## Uncharacterized protein (A0A287SRN7) in Hordeum vulgare

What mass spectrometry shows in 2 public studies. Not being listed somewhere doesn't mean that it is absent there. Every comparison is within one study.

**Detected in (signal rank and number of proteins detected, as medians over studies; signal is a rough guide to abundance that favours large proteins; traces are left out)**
  root tip; #1100 of 3900 (1 study)
  root; #880 of 1900 (1 study)
  shoot; #1100 of 1800 (1 study)